Membrane-bound transcription factor site-1 protease (MBTPS1) in Homo sapiens

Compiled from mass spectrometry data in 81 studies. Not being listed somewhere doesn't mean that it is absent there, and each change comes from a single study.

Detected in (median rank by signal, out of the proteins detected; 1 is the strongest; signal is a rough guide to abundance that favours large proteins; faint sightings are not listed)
sweat [#550 of 920 (2 studies, 530 to 560)]
mesangial cells [#2800 of 6800 (1 study)]
D283 Med cells [#3300 of 9600 (1 study)]
HLE-B3 cells [#2400 of 4600 (1 study)]
cancer-associated fibroblasts [#3100 of 6400 (1 study)]
U2OS cells [#3600 of 7800 (2 studies, 2100 to 5000)]
BT-20 cells [#4200 of 8100 (1 study)]
N/TERT-1 keratinocytes [#4000 of 6900 (1 study)]
fibroblasts (Homo sapiens with Human betaherpesvirus 5) [#4100 of 6900 (1 study)]
HAP1 cells [#4200 of 7100 (1 study)]
MCF7 cells [#4700 of 8600 (3 studies, 3600 to 5100)]
fibroblasts [#4400 of 6800 (1 study)]
HEK293 cells [#5100 of 8700 (3 studies, 5100 to 6100)]
MCF7 and T47D cells [#4700 of 7400 (1 study)]
mesenchymal stem cells [#4400 of 6300 (1 study)]
Huh7 cells [#5200 of 8600 (4 studies, 3500 to 6900)]
ARPE-19 cells [#5200 of 8300 (1 study)]
Flp-In T-REx 293 cells [#5200 of 8300 (1 study)]
MDA-MB-468 cells [#6300 of 11000 (1 study)]
JJN-3 cells [#5600 of 8400 (1 study)]
1321N1 cells [#6500 of 11000 (1 study)]
NCI-H929 cells [#5800 of 8500 (1 study)]
lung [#5800 of 8800 (1 study)]
TT cells [#5600 of 8100 (1 study)]
HepG2 cells [#5700 of 8200 (1 study)]
HCT116 cells [#6100 of 8800 (4 studies, 1700 to 6300)]
T-REx-293 cells [#6200 of 8900 (1 study)]
SH-SY5Y cells [#6400 of 9400 (1 study)]
SK-MEL-28 cells [#6900 of 11000 (1 study)]
Merkel cell carcinoma xenograft tumor (Homo sapiens with Mus musculus) [#7000 of 11000 (1 study)]
LS180 cells [#7100 of 11000 (1 study)]
iPSC-derived cardiomyocytes [#7700 of 11000 (1 study)]

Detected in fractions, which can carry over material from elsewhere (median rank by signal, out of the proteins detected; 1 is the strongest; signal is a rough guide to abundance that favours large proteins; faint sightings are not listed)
HEK293T cells, culture medium [#230 of 1600 (1 study)]
HEK293 cells, culture medium [#420 of 2500 (1 study)]
MCF-7 cells, extracellular vesicles [#380 of 2000 (1 study)]
LS1034 cells, culture medium [#770 of 5700 (1 study)]
RKO cells, culture medium [#530 of 2200 (1 study)]
MIA PaCa-2 cells, culture medium [#600 of 2600 (1 study)]
HCT116 cells, culture medium [#580 of 2400 (2 studies, 510 to 650)]
MDA-MB-468 cells, culture medium [#600 of 2400 (1 study)]
nasal epithelial cells, mucus [#840 of 4000 (1 study)]
bronchial epithelial cells, mucus [#950 of 4000 (1 study)]
MDA-MB-231 cells, culture medium [#840 of 3000 (1 study)]
SW480 cells, culture medium [#1100 of 5100 (1 study)]
iPSC-derived astrocytes, culture medium [#880 of 3100 (1 study)]
pancreatic cancer cell lines, culture medium [#1200 of 4100 (1 study)]
lung cancer cell lines, culture medium [#1200 of 4100 (1 study)]
A549 cells, early endosomes (Homo sapiens with Influenza A virus) [#1700 of 7400 (1 study)]

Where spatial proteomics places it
endoplasmic reticulum lumen [HEK293 cells]
golgi apparatus [SGBS adipocytes]

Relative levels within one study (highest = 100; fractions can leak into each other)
T47D cells 100, MCF7 cells 83, SUM149PT cells 77, HCC1419 cells 77, down to MDA-MB-157 cells 51
COG-LL-317 cells 100, P12-ICHIKAWA cells 89, MOLT-3 cells 85, COG-LL-332h cells 82, down to COG-LL-394h cells 32
fractions of HEK293T cells: SEC61b-positive ER membrane vesicles 100, microsomes 26, whole 13
fractions of MDA-MB-231 cells: small extracellular vesicles 100, motile vesicles 41, large extracellular vesicles 28, blebbisomes 17

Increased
primary B cells isolated from human peripheral blood and cultured; EBV infection (14 days) vs uninfected: 1.5-fold (n=3)
primary B cells isolated from human peripheral blood and cultured; EBV infection (28 days) vs uninfected: 1.7-fold (n=3)
newly synthesized secreted proteins in culture medium of patient-derived colon organoids; microsatellite stable colorectal cancer vs healthy colon: 7.3-fold (n=3)
embryoid bodies differentiated from human HS980 embryonic stem cells vs human HS980 embryonic stem cells; embryoid body differentiation vs undifferentiated stem cells: 1.3-fold (n=3)
human HEK293 cells; BI03058451 (1 µM, 24 h) vs DMSO: 1.3-fold (n=3)
human HEK293 cells; CC-885 (1 µM, 24 h) vs DMSO: 1.4-fold (n=3)
human HMC3 microglial cells; Torin2 (24 h) vs DMSO: 1.6-fold (n=3)
secreted proteins in serum-free conditioned medium of human HS-5 bone marrow stromal cells; LYN knockout vs wild type: quantified only in LYN KO (n=3)
human HT-1080 fibrosarcoma cells; RSL3 vs vehicle (DMSO): 1.5-fold (n=3)
H9 human embryonic stem cells differentiating into induced neurons by NGN2 induction; day 1 vs day 0 of neuronal differentiation: 1.3-fold (n=2)
H9 human embryonic stem cells differentiating into induced neurons by NGN2 induction; day 2 vs day 0 of neuronal differentiation: 1.6-fold (n=2)
H9 human embryonic stem cells differentiating into induced neurons by NGN2 induction; day 4 vs day 0 of neuronal differentiation: 1.5-fold (n=2)
H9 human embryonic stem cells differentiating into induced neurons by NGN2 induction; day 6 vs day 0 of neuronal differentiation: 1.5-fold (n=2); this study has 2 more such comparisons
lysosomes isolated by Lyso-IP from human K562 CRISPRi cells (total lysosomal extract); ATP6V1E1 knockdown vs non-targeting control: 2-fold (n=3)
conditioned medium of placenta-derived mesenchymal stromal cells from human donors; IL-1β priming vs unprimed: 1.6-fold (n=3)
human ReNcell neural stem cells differentiated into neurons; day 18 vs day 0 of neuronal induction, 3D culture: 2.2-fold (n=2)
human naive pluripotent stem cells differentiated in 2D culture toward trophectoderm; 2% DMSO vs N2B27 medium without DMSO: 1.6-fold
human U2OS cells; EL133 vs DMSO: 2.3-fold (n=4)

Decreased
human A375 melanoma cells; gemcitabine (20 nM, 24 h) vs untreated: 2.3-fold (n=3)
conditioned medium of human adipocytes differentiated in culture from adipose-derived stem cells; HSL siRNA knockdown vs control GFP siRNA: 1.7-fold (n=8)
conditioned medium of human DiFi colorectal cancer cells; 3D bioreactor vs 2D plate culture, exomeres: quantified only in Exomere 2D (n=3)
culture medium of human HaCaT keratinocytes; V8 protease (24 h) vs vehicle control: quantified only in vehicle control (n=5)
human HCT-116 colon cancer cells; CB039 (24 h) vs DMSO: 1.8-fold (n=4)
human HEK293 wild-type cells; hypoxia (1% O2, 1 week) vs normoxia (21% O2): 1.5-fold (n=3)
human Hep3B hepatoma cells with endogenous PNPLA3 (HiBiT-tagged); PNPLA3-I148M vs wild-type PNPLA3: 1.3-fold (n=8)
proliferative early-passage human IMR90 lung fibroblasts; Inflachromene (5 days) vs untreated: 1.7-fold (n=3)
human induced pluripotent stem cells 201B7 vs human dermal fibroblasts HDF1388 in culture; iPSC 201B7 vs parental dermal fibroblasts: 2.5-fold (n=3)
human PaTu-8902 pancreatic cancer cells; 5 uM brequinar (7 days) vs DMSO: 1.4-fold (n=3)
human SW1222 colorectal cancer cells; hypoxia vs normoxia, both at pH 6.4: 1.6-fold (n=3)
human SW1222 colorectal cancer cells; acidic pH 6.4 vs pH 7.4, both in hypoxia: 1.8-fold (n=3)
human U251 glioblastoma cells under continuous temozolomide treatment; temozolomide for 6 days vs untreated: 2-fold (n=5)

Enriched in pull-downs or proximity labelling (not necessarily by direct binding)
culture medium of human 293T cells; biotinylated glycoproteins vs non-biotinylated background, TECPR2 mutant cells: 4-fold (n=4)

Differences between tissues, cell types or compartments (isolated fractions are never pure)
Homo sapiens A549 cells; late vs early endosomes, infected without amphotericin B: 3.2-fold lower (n=3)
Homo sapiens; cancer-associated fibroblasts vs cancer cell lines: 4.7-fold higher (n=3)
human HEK293T cells expressing cleavable epitope-tagged SEC61b; microsomes vs cell lysate: 1.8-fold higher (n=3)
extracellular vesicles from human MDA-MB-231 breast cancer cells; MoVes vs small EVs: 2.4-fold lower (n=3)